tpp2 Tripeptidyl-peptidase 2 homolog, Schizosaccharomyces pombe [Q9UT05]

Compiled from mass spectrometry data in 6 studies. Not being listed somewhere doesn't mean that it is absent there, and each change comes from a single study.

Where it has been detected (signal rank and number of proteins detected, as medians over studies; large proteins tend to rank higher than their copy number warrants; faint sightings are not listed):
* cultured cells  #650 of 1800 (4 studies, 210 to 730)

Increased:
* thiamine (3 h, slp1 repression) vs no thiamine (3 h) — fission yeast p41-nmt1:slp1 cells grown in EMM — 1.9× (n=4)
* thiamine (4 h, slp1 repression) vs 0 h — fission yeast p41-nmt1:slp1 cells grown in EMM — 2.4× (n=4)
* thiamine (5 h, slp1 repression) vs 0 h — fission yeast p41-nmt1:slp1 cells grown in EMM — 2.7× (n=4)
* thiamine (6 h, slp1 repression) vs 0 h — fission yeast p41-nmt1:slp1 cells grown in EMM — 2.9× (n=4)
* phosphate-free medium for 4 h vs before starvation — Schizosaccharomyces pombe whole-cell lysates — 1.7×
* phosphate-free medium for 8 h vs before starvation — Schizosaccharomyces pombe whole-cell lysates — 2×
* phosphate-free medium for 12 h vs before starvation — Schizosaccharomyces pombe whole-cell lysates — 2×
* phosphate-free medium for 24 h vs before starvation — Schizosaccharomyces pombe whole-cell lysates — 2.2×
* phosphate starvation for 12 h vs phosphate-replete medium — culture medium of Schizosaccharomyces pombe cells grown in defined synthetic medium for 12 h — 2.5× (n=3)